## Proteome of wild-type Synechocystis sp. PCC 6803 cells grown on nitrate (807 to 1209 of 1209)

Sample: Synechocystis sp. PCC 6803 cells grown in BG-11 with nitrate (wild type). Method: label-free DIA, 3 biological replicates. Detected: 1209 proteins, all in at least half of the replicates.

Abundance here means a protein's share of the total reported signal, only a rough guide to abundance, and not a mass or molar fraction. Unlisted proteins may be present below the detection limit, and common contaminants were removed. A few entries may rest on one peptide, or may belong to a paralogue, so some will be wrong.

esterase, esterase [59 ppm]
sphX, Protein SphX [58 ppm]
neopullulanase, neopullulanase [58 ppm]
ggtA, Osmoprotective compounds uptake ATP-binding protein GgtA [58 ppm]
sll1253, A-adding tRNA nucleotidyltransferase [58 ppm]
cikA, Circadian input-output histidine kinase CikA [58 ppm]
panB, 3-methyl-2-oxobutanoate hydroxymethyltransferase [57 ppm]
rimM, Ribosome maturation factor RimM [57 ppm]
DNA [57 ppm]
def, Peptide deformylase [57 ppm]
2-hydroxy-6-oxohepta-2, 2-hydroxy-6-oxohepta-2,4-dienoate [57 ppm]
proB, Glutamate 5-kinase [57 ppm]
slr1780, Ycf54-like protein [57 ppm]
msrA2, Peptide methionine sulfoxide reductase MsrA 2 [57 ppm]
sll0451, UPF0039 protein sll0451 [57 ppm]
mtnA, Methylthioribose-1-phosphate isomerase [56 ppm]
sll1060, UPF0182 protein sll1060 [56 ppm]
mfd, Transcription-repair-coupling factor [55 ppm]
lepB1, Probable signal peptidase I-1 [55 ppm]
rlmN, Probable dual-specificity RNA methyltransferase RlmN [55 ppm]
ribH, 6,7-dimethyl-8-ribityllumazine synthase [55 ppm]
ureD, Urease accessory protein UreD [55 ppm]
slr0593, cAMP protein kinase regulatory chain [55 ppm]
rbcX, RuBisCO chaperone RbcX [55 ppm]
ribD, Riboflavin biosynthesis protein RibD [54 ppm]
hslO, 33 kDa chaperonin [54 ppm]
sll1924, Sll1924 protein [54 ppm]
GDP-D-mannose, GDP-D-mannose [54 ppm]
heterodisulfide, heterodisulfide [54 ppm]
ferripyochelin, ferripyochelin [53 ppm]
UDP-glucose:tetrahydrobiopterin, UDP-glucose:tetrahydrobiopterin [53 ppm]
spkF, Serine/threonine-protein kinase F [53 ppm]
slr0942, Aldo/keto reductase slr0942 [53 ppm]
competence, competence [52 ppm]
sll1766, Uncharacterized protein sll1766 [52 ppm]
phycocyanin, phycocyanin [52 ppm]
slr0918, Methionine aminopeptidase A [52 ppm]
rnhA, Ribonuclease HI [51 ppm]
ndhJ, NAD(P)H-quinone oxidoreductase subunit J [51 ppm]
ctaD, Cytochrome c oxidase subunit 1 [51 ppm]
pdxH, Pyridoxine/pyridoxamine 5'-phosphate oxidase [50 ppm]
sll1735, Uncharacterized protein sll1735 [50 ppm]
hypB, Hydrogenase maturation factor HypB [50 ppm]
dfrA, Putative dihydroflavonol 4-reductase [50 ppm]
slr0328, Putative low molecular weight protein-tyrosine-phosphatase slr0328 [50 ppm]
single-strand-DNA-specific, single-strand-DNA-specific [49 ppm]
nitrogen, nitrogen [49 ppm]
MoxR [49 ppm]
N-acyl-L-amino, N-acyl-L-amino [49 ppm]
conserved, conserved [48 ppm]
slr1949, Thylakoid membrane protein slr1949 [48 ppm]
Mg2+ [48 ppm]
adenylate, adenylate [48 ppm]
desC, sn-1 stearoyl-lipid 9-desaturase [47 ppm]
slr1875, Uncharacterized protein slr1875 [47 ppm]
gmhA, Phosphoheptose isomerase [47 ppm]
ispD, 2-C-methyl-D-erythritol 4-phosphate cytidylyltransferase [47 ppm]
lipA1, Lipoyl synthase 1 [47 ppm]
pta, Phosphate acetyltransferase [47 ppm]
ribonucleoside-diphosphate, ribonucleoside-diphosphate [47 ppm]
sll1483, Protein sll1483 [47 ppm]
slr2047, PhoH-like protein [47 ppm]
ctpA, Carboxyl-terminal-processing protease [47 ppm]
pyrC, Dihydroorotase [46 ppm]
nrdA, Ribonucleoside-diphosphate reductase subunit alpha [46 ppm]
trpD, Anthranilate phosphoribosyltransferase [46 ppm]
sll0230, UPF0045 protein sll0230 [46 ppm]
secE, Protein translocase subunit SecE [46 ppm]
mutS2, Endonuclease MutS2 [46 ppm]
histidinol-phosphate, histidinol-phosphate [46 ppm]
sll1377, Beta-monoglucosyldiacylglycerol synthase [46 ppm]
bioB, Biotin synthase [46 ppm]
glmM, Phosphoglucosamine mutase [46 ppm]
sll0905, Nucleoside triphosphate pyrophosphatase [46 ppm]
clpP3, Probable ATP-dependent Clp protease proteolytic subunit 3 [45 ppm]
sll1702, Ycf51-like protein [45 ppm]
sll0400, Uncharacterized protein sll0400 [45 ppm]
uvrB, UvrABC system protein B [45 ppm]
sll0662, Ferredoxin [45 ppm]
GTP-binding, GTP-binding [45 ppm]
clpP2, ATP-dependent Clp protease proteolytic subunit 2 [45 ppm]
iron(III)-transport, iron(III)-transport [44 ppm]
hisF, Imidazole glycerol phosphate synthase subunit HisF [44 ppm]
cobQ, Cobyric acid synthase [44 ppm]
geranylgeranyl, geranylgeranyl [44 ppm]
sll0875, Uncharacterized membrane protein sll0875 [43 ppm]
gdmH, Guanidine hydrolase [43 ppm]
smf, Protein Smf [43 ppm]
nadC, Probable nicotinate-nucleotide pyrophosphorylase [carboxylating] [43 ppm]
chlN, Light-independent protochlorophyllide reductase subunit N [42 ppm]
moaC/mobA, Molybdenum cofactor biosynthesis bifunctional protein [42 ppm]
purE, N5-carboxyaminoimidazole ribonucleotide mutase [42 ppm]
secF, Protein translocase subunit SecF [42 ppm]
slr1629, Uncharacterized RNA pseudouridine synthase slr1629 [42 ppm]
cytosine, cytosine [42 ppm]
cysH, Phosphoadenosine 5'-phosphosulfate reductase [42 ppm]
copper-transporting, copper-transporting [41 ppm]
adk2, Adenylate kinase 2 [40 ppm]
integral, integral [40 ppm]
rnpA, Ribonuclease P protein component [39 ppm]
ubiX, Flavin prenyltransferase UbiX [39 ppm]
riboflavin, riboflavin [38 ppm]
cimA, (R)-citramalate synthase [38 ppm]
dnaE-N, DNA polymerase III subunit alpha [38 ppm]
chlL, Light-independent protochlorophyllide reductase iron-sulfur ATP-binding protein [38 ppm]
ribF, Bifunctional riboflavin kinase/FMN adenylyltransferase [38 ppm]
recR, Recombination protein RecR [38 ppm]
precorrin, precorrin [38 ppm]
gatC, Glutamyl-tRNA(Gln) amidotransferase subunit C [38 ppm]
thiE, Thiamine-phosphate synthase [37 ppm]
cry, Cryptochrome DASH [37 ppm]
mannosyltransferase, mannosyltransferase [36 ppm]
sll0912, ABC transporter [36 ppm]
iron(III), iron(III) [35 ppm]
guanylyl, guanylyl [35 ppm]
sppA, Protease 4 [35 ppm]
rsgA, Small ribosomal subunit biogenesis GTPase RsgA [35 ppm]
penicillin-binding, penicillin-binding [35 ppm]
dnaA, Chromosomal replication initiator protein DnaA [34 ppm]
sucrose-phosphate, sucrose-phosphate [34 ppm]
sll1769, Thylakoid protein sll1769 [34 ppm]
upp, Uracil phosphoribosyltransferase [34 ppm]
acetyltransferase, acetyltransferase [34 ppm]
chorismate, chorismate [34 ppm]
NADH [33 ppm]
pstB2, Phosphate import ATP-binding protein PstB 2 [33 ppm]
cyp120, Putative cytochrome P450 120 [33 ppm]
slr0245, Uncharacterized protein slr0245 [32 ppm]
recN, DNA repair protein RecN [32 ppm]
4-hydroxybutyrate, 4-hydroxybutyrate [32 ppm]
ggtB, Osmoprotective compounds-binding protein GgtB [32 ppm]
smpB, SsrA-binding protein [32 ppm]
slr1234, Uncharacterized HIT-like protein slr1234 [32 ppm]
cofH, 5-amino-6-(D-ribitylamino)uracil--L-tyrosine 4-hydroxyphenyl transferase [31 ppm]
slr0064, Putative RNA methyltransferase slr0064 [31 ppm]
MgdE, Monoglucosyldiacylglycerol epimerase [31 ppm]
phaE, Poly(3-hydroxyalkanoate) polymerase subunit PhaE [31 ppm]
sucrose, sucrose [31 ppm]
ndhG, NAD(P)H-quinone oxidoreductase chain 6 [31 ppm]
ssl2296, Putative pterin-4-alpha-carbinolamine dehydratase [30 ppm]
sll0501, Uncharacterized glycosyltransferase sll0501 [30 ppm]
sll0208, Aldehyde decarbonylase [30 ppm]
ssl2667, NifU protein [30 ppm]
aspartate, aspartate [30 ppm]
ycf3, Photosystem I assembly protein Ycf3 [30 ppm]
ftrC, Ferredoxin-thioredoxin reductase, catalytic chain [30 ppm]
cph1, Phytochrome-like protein Cph1 [29 ppm]
sll0286, Uncharacterized N-acetyltransferase ycf52-like [29 ppm]
arcC, Carbamate kinase [29 ppm]
sll0415, Uncharacterized ABC transporter ATP-binding protein sll0415 [29 ppm]
ziaA, Zinc-transporting ATPase [29 ppm]
psaM, Photosystem I reaction center subunit XII [28 ppm]
lipB, Octanoyltransferase [28 ppm]
deoC, Deoxyribose-phosphate aldolase [28 ppm]
ssl0294, UPF0426 protein ssl0294 [28 ppm]
kdpC, Potassium-transporting ATPase KdpC subunit [28 ppm]
bifunctional, bifunctional [28 ppm]
pyrF, Orotidine 5'-phosphate decarboxylase [28 ppm]
ssr3122, Uncharacterized protein ssr3122 [27 ppm]
sll1371, Catabolite gene activator protein [27 ppm]
aldehyde, aldehyde [27 ppm]
queD, 6-carboxy-5,6,7,8-tetrahydropterin synthase [27 ppm]
nth, Endonuclease III [26 ppm]
slr1840, Uncharacterized protein slr1840 [26 ppm]
urease, urease [26 ppm]
rsmI, Ribosomal RNA small subunit methyltransferase I [26 ppm]
aroK, Shikimate kinase [26 ppm]
rsmH, Ribosomal RNA small subunit methyltransferase H [26 ppm]
nrdR, Transcriptional repressor NrdR [26 ppm]
serine/threonine, serine/threonine [26 ppm]
ssl2009, Thylakoid membrane protein ssl2009 [25 ppm]
cation-transporting, cation-transporting [25 ppm]
slr1608, Uncharacterized protein slr1608 [25 ppm]
isiB, Flavodoxin [25 ppm]
sll1254, UPF0053 protein sll1254 [25 ppm]
kaiB1, Circadian clock oscillator protein KaiB1 [25 ppm]
sll0546, Uncharacterized protein sll0546 [25 ppm]
pdxA, 4-hydroxythreonine-4-phosphate dehydrogenase [25 ppm]
ndhF, NAD(P)H-quinone oxidoreductase chain 5 [25 ppm]
sll0154, Putative gluconeogenesis factor [25 ppm]
sll0556, Sll0556 protein [24 ppm]
arsI1/arsI2, Arsenate reductase ArsI1 [24 ppm]
sll0240, ABC transporter [24 ppm]
trpC, Indole-3-glycerol phosphate synthase [24 ppm]
hliD, High light-inducible protein HliD [24 ppm]
ssr3402, Uncharacterized protein ssr3402 [24 ppm]
rsmA, Ribosomal RNA small subunit methyltransferase A [24 ppm]
rbfA, Ribosome-binding factor A [24 ppm]
tsaE, tRNA threonylcarbamoyladenosine biosynthesis protein TsaE [23 ppm]
slr1464, UPF0026 protein slr1464 [23 ppm]
phrA, Deoxyribodipyrimidine photo-lyase [23 ppm]
chlD, Magnesium-chelatase subunit ChlD [23 ppm]
ndhB, NAD(P)H-quinone oxidoreductase subunit 2 [22 ppm]
panD, Aspartate 1-decarboxylase [22 ppm]
nrtD, Nitrate import ATP-binding protein NrtD [22 ppm]
slr1417, Uncharacterized protein slr1417 [22 ppm]
hemolysin-like, hemolysin-like [22 ppm]
hik2, Sensor histidine kinase Hik2 [22 ppm]
sll1737, Tic20 family protein [22 ppm]
pxcA, Proton extrusion protein PxcA [22 ppm]
bioD, ATP-dependent dethiobiotin synthetase BioD [22 ppm]
purU, Formyltetrahydrofolate deformylase [21 ppm]
dnaJ2, Chaperone protein DnaJ 2 [21 ppm]
queC, 7-cyano-7-deazaguanine synthase [21 ppm]
high, high [21 ppm]
slr1045, Probable ABC transporter permease protein slr1045 [21 ppm]
tmk, Thymidylate kinase [21 ppm]
crtB, 15-cis-phytoene synthase [21 ppm]
trmB, tRNA (guanine-N(7)-)-methyltransferase [20 ppm]
queE, 7-carboxy-7-deazaguanine synthase [20 ppm]
slr0977, Transport permease protein [20 ppm]
plsY, Glycerol-3-phosphate acyltransferase [20 ppm]
psb34, Photosystem II assembly protein Psb34 [20 ppm]
alr, Alanine racemase [20 ppm]
Integral, Integral [20 ppm]
gamma-tocopherol, gamma-tocopherol [20 ppm]
ssr2061, Probable glutaredoxin ssr2061 [20 ppm]
sll0555, Methionine aminopeptidase C [19 ppm]
HtaR [19 ppm]
hisB, Imidazoleglycerol-phosphate dehydratase [19 ppm]
sll1623, ABC transporter [19 ppm]
bioF, Putative 8-amino-7-oxononanoate synthase [19 ppm]
truA, tRNA pseudouridine synthase A [19 ppm]
slr0677, Putative biopolymer transport protein ExbB-like 2 [19 ppm]
nhaS2, Na(+)/H(+) antiporter NhaS2 [19 ppm]
prephenate, prephenate [19 ppm]
O-succinylbenzoic, O-succinylbenzoic [19 ppm]
dnaB, Replicative DNA helicase DnaB [19 ppm]
Monocomponent, Monocomponent [19 ppm]
sll0005, Uncharacterized protein sll0005 [18 ppm]
ureG, Urease accessory protein UreG [18 ppm]
folylpolyglutamate, folylpolyglutamate [18 ppm]
htrA, Putative serine protease HtrA [18 ppm]
nusB, Transcription antitermination protein NusB [18 ppm]
sll0982, Uncharacterized thylakoid-associated protein sll0982 [18 ppm]
fni, Isopentenyl-diphosphate delta-isomerase [18 ppm]
psbY, Photosystem II reaction center protein Y [17 ppm]
slr0143, Uncharacterized WD repeat-containing protein slr0143 [17 ppm]
slr0612, Uncharacterized RNA pseudouridine synthase slr0612 [17 ppm]
slr1717, Uncharacterized protein slr1717 [17 ppm]
kaiA, Circadian clock oscillator protein KaiA [17 ppm]
slr0709, RutC family protein slr0709 [17 ppm]
rsmE, Ribosomal RNA small subunit methyltransferase E [16 ppm]
circadian, circadian [16 ppm]
sll1388, Universal stress protein Sll1388 [16 ppm]
purS, Phosphoribosylformylglycinamidine synthase subunit PurS [16 ppm]
sll0537, Putative ammonium transporter sll0537 [16 ppm]
photosystem, photosystem [16 ppm]
ruvA, Holliday junction branch migration complex subunit RuvA [16 ppm]
phosphoglycolate, phosphoglycolate [15 ppm]
replication, replication [15 ppm]
transcriptional, transcriptional [15 ppm]
kdpD, Putative sensor protein KdpD [15 ppm]
thiamine-monophosphate, thiamine-monophosphate [15 ppm]
sll0514, Uncharacterized protein sll0514 [15 ppm]
sll0558, Ycf53-like protein [15 ppm]
cpcF, Phycocyanin alpha phycocyanobilin lyase CpcF [15 ppm]
slr1647, UPF0014 membrane protein slr1647 [14 ppm]
ssr2422, Thylakoid membrane protein ssr2422 [14 ppm]
rsmB, Probable ribosomal RNA small subunit methyltransferase B [14 ppm]
alkaline, alkaline [14 ppm]
cbiA, Cobyrinate a,c-diamide synthase [14 ppm]
folP, Dihydropteroate synthase [14 ppm]
ddpX, D-alanyl-D-alanine dipeptidase [14 ppm]
sll0412, UPF0754 thylakoid membrane protein sll0412 [14 ppm]
slr1298, Uncharacterized protein slr1298 [14 ppm]
menC, o-succinylbenzoate synthase [13 ppm]
lysine, lysine [13 ppm]
glutamine, glutamine [13 ppm]
miaA, tRNA dimethylallyltransferase [13 ppm]
glpK, Glycerol kinase [13 ppm]
sll1147, Uncharacterized protein sll1147 [13 ppm]
beta, beta [13 ppm]
cmpR, HTH-type transcriptional activator CmpR [13 ppm]
nadA, Quinolinate synthase [13 ppm]
cysW, Sulfate transport system permease protein CysW [13 ppm]
mutL, DNA mismatch repair protein MutL [13 ppm]
sll1482, Sll1482 protein [13 ppm]
clpS, ATP-dependent Clp protease adapter protein ClpS [13 ppm]
mercuric, mercuric [12 ppm]
truB, tRNA pseudouridine synthase B [12 ppm]
sll1263, Uncharacterized transporter sll1263 [12 ppm]
recO, DNA repair protein RecO [12 ppm]
spkE, Serine/threonine-protein kinase-like protein E [12 ppm]
slr1764, Uncharacterized protein slr1764 [12 ppm]
acsF2, Magnesium-protoporphyrin IX monomethyl ester [oxidative] cyclase 2 [12 ppm]
moaA, GTP 3',8-cyclase [11 ppm]
glbN, Group 1 truncated hemoglobin GlbN [11 ppm]
cbiJ, Cobalt-precorrin-6A reductase [11 ppm]
slr1152, Uncharacterized protein slr1152 [11 ppm]
sll1514 [11 ppm]
DnaJ-like, DnaJ-like [11 ppm]
desA, sn-1 oleoyl-lipid 12-desaturase [11 ppm]
radA, DNA repair protein RadA [11 ppm]
ferric, ferric [11 ppm]
kdpA, Potassium-transporting ATPase potassium-binding subunit [11 ppm]
sll0778, ABC transporter [11 ppm]
slr0516, Uncharacterized protein slr0516 [11 ppm]
ureF, Urease accessory protein UreF [10 ppm]
sll1512, Uncharacterized HTH-type transcriptional regulator sll1512 [10 ppm]
membrane, membrane [10 ppm]
trpE2, Anthranilate synthase component I-like protein [9.8 ppm]
precorrin-6y, precorrin-6y [9.8 ppm]
group, group [9.7 ppm]
salt-induced, salt-induced [9.6 ppm]
sbpA, Sulfate-binding protein [9.3 ppm]
sll1770, Uncharacterized protein sll1770 [9.2 ppm]
sulfide-quinone, sulfide-quinone [9.2 ppm]
recF, DNA replication and repair protein RecF [9 ppm]
ghaB, Guanidine hydrolase-activating protein B [9 ppm]
preA, Prenyl transferase [8.8 ppm]
cobA, Uroporphyrinogen-III C-methyltransferase [8.7 ppm]
ssl0259, UPF0150 protein ssl0259 [8.6 ppm]
ccmO, Carboxysome assembly protein CcmO [8.6 ppm]
slr0787, Bifunctional NMN adenylyltransferase/Nudix hydrolase [8.6 ppm]
slr1230, Universal stress protein Slr1230 [8.5 ppm]
slr1167, Uncharacterized oxidoreductase slr1167 [8.5 ppm]
trmD, tRNA (guanine-N(1)-)-methyltransferase [8.4 ppm]
slr0199, Putative glutamine amidotransferase slr0199 [8.3 ppm]
sll1547, Putative pre-16S rRNA nuclease [8.3 ppm]
sigC, Probable RNA polymerase sigma-C factor [8.3 ppm]
murI, Glutamate racemase [8.2 ppm]
sll0528, Putative zinc metalloprotease sll0528 [8.1 ppm]
ruvB, Holliday junction branch migration complex subunit RuvB [8 ppm]
recQ, ATP-dependent DNA helicase RecQ [7.9 ppm]
cytidine, cytidine [7.9 ppm]
psaJ, Photosystem I reaction center subunit IX [7.9 ppm]
slr1290, Uncharacterized protein slr1290 [7.9 ppm]
slr1419, Uncharacterized SufE-like protein slr1419 [7.7 ppm]
slr0889, Uncharacterized protein slr0889 [7.6 ppm]
coaE, Dephospho-CoA kinase [7.4 ppm]
rnc1, Ribonuclease 3 1 [7.4 ppm]
kaiB3, Circadian clock protein KaiB3 [7.4 ppm]
coaX, Type III pantothenate kinase [7.2 ppm]
sll0766, UPF0758 protein sll0766 [7.2 ppm]
slr1300, Uncharacterized protein slr1300 [7.1 ppm]
chromate, chromate [7 ppm, detected in 2 of 3]
sll1697, Thylakoid-associated protein sll1697 [6.9 ppm]
sll1247, Uncharacterized protein sll1247 [6.8 ppm]
mutator, mutator [6.7 ppm]
adenine-specific, adenine-specific [6.7 ppm]
hik34, Sensor histidine kinase Hik34 [6.6 ppm]
lnt, Apolipoprotein N-acyltransferase [6.5 ppm]
slr0014, Uncharacterized protein slr0014 [6.3 ppm]
slr0090, Uncharacterized protein slr0090 [6.3 ppm]
dolichyl-phosphate-mannose, dolichyl-phosphate-mannose [6.2 ppm]
iron(III), iron(III) [6 ppm]
queG, Epoxyqueuosine reductase [5.9 ppm]
dnaG, DNA primase [5.7 ppm]
rnc2, Ribonuclease 3 2 [5.7 ppm]
slr0682, Histidinol dehydrogenase homolog [5.6 ppm]
sll0825, CC-adding tRNA nucleotidyltransferase [5.6 ppm]
sll0398, Deoxyguanosinetriphosphate triphosphohydrolase-like protein [5.6 ppm]
slr1592, Uncharacterized RNA pseudouridine synthase slr1592 [5.6 ppm]
sll0063, Putative transport protein sll0063 [5.5 ppm]
sll1500, UPF0284 protein sll1500 [5.5 ppm]
cysA, Sulfate/thiosulfate import ATP-binding protein CysA [5.5 ppm]
precorrin-4, precorrin-4 [5.4 ppm]
slr0273, Uncharacterized protein slr0273 [5.4 ppm]
rnhB, Ribonuclease HII [5.4 ppm]
potassium, potassium [5.2 ppm]
slr1943, Uncharacterized glycosyltransferase slr1943 [5.2 ppm]
slr1019, Uncharacterized isomerase slr1019 [5.2 ppm]
sll0095, Uncharacterized protein sll0095 [5.1 ppm]
mraY, Phospho-N-acetylmuramoyl-pentapeptide-transferase [5 ppm]
pstB1, Phosphate import ATP-binding protein PstB 1 [4.9 ppm]
ftsW, Probable peptidoglycan glycosyltransferase FtsW [4.9 ppm]
slr2042, Uncharacterized protein slr2042 [4.9 ppm]
slr1336, Ca(2+)/H(+) antiporter [4.8 ppm]
ntcB, Probable nitrogen assimilation transcriptional activator [4.7 ppm]
ssl0461, Uncharacterized protein ssl0461 [4.6 ppm]
precorrin-2, precorrin-2 [4.6 ppm]
sll0191, Uncharacterized PKHD-type hydroxylase sll0191 [4.6 ppm]
slr0272, Uncharacterized protein slr0272 [4.3 ppm]
feoB, Fe(2+) transporter FeoB [4.3 ppm]
cmpD, Bicarbonate transport ATP-binding protein CmpD [4.3 ppm]
ABC [4.3 ppm]
sll0787, Uncharacterized protein sll0787 [4.2 ppm]
cpcE, Phycocyanobilin lyase subunit alpha [4.2 ppm]
salt-enhanced, salt-enhanced [4.1 ppm]
hemW, Heme chaperone HemW [4.1 ppm]
salicylate, salicylate [4.1 ppm]
prmC, Release factor glutamine methyltransferase [4.1 ppm]
sll0385, Putative ABC transporter ATP-binding protein sll0385 [4.1 ppm]
uvrC, UvrABC system protein C [4.1 ppm]
recG, ATP-dependent DNA helicase RecG [4 ppm]
dfa4, Putative diflavin flavoprotein A 4 [4 ppm]
mscL, Large-conductance mechanosensitive channel [3.7 ppm]
sll1081, Integral membrane components of other binding-protein-dependent transport system [3.6 ppm]
WD-repeat, WD-repeat [3.5 ppm]
murJ, Probable lipid II flippase MurJ [3.3 ppm]
sll1005, Regulatory protein for beta-lactamase [2.9 ppm]
sll0925, Uncharacterized protein sll0925 [2.8 ppm]
competence, competence [2.8 ppm]
hrcA, Heat-inducible transcription repressor HrcA [2.7 ppm]
aat, Leucyl/phenylalanyl-tRNA--protein transferase [2.6 ppm]
rppB, Sensor histidine kinase RppB [2.3 ppm, detected in 2 of 3]
2-nitropropane, 2-nitropropane [2.3 ppm]
cofG, 7,8-didemethyl-8-hydroxy-5-deazariboflavin synthase [2.3 ppm]
slr0786, Methionine aminopeptidase B [2 ppm]
slr0286, Slr0286 protein [2 ppm]
nitrilase, nitrilase [1.4 ppm, detected in 2 of 3]
cation, cation [1.1 ppm, detected in 2 of 3]